**D-lactate dehydrogenase (ddh) in Staphylococcus aureus**

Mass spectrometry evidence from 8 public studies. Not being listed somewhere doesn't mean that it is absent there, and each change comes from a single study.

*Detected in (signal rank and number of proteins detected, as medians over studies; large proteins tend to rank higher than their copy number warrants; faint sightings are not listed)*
- cultured cells	no. 350 of 1400 (7 studies, 19 to 490)

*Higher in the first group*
- Stk1 (pknB) disruption vs control sdrE disruption [Staphylococcus aureus USA300 JE2 transposon mutants grown overnight in Todd Hewitt broth]: 2.3× (n=4)
- growth in milk vs growth on bovine serum [Staphylococcus aureus JE2 (MRSA) cultures grown on agar]: 1.5× (n=5)

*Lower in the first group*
- xdrA mutant vs wild type, stationary phase (15 h) [secreted proteins (TCA-precipitated culture supernatant) of Staphylococcus aureus USA300 LAC grown in TSB for 15 h]: 3.1× (n=3)
- 500 µM 2,2-dipyridyl (6 h) vs untreated [Staphylococcus aureus USA300 LAC wild-type cells grown in TSB]: 2.6× (n=3)
- 16 h vs 3 h of growth [secreted proteins from Staphylococcus aureus USA300 LAC cultures grown in TSB]: 2.3× (n=4)
- growth on bovine serum vs growth on BHI [Staphylococcus aureus JE2 (MRSA) cultures grown on agar]: 3.6× (n=5)
- growth in milk vs growth on BHI [Staphylococcus aureus JE2 (MRSA) cultures grown on agar]: 2.4× (n=5)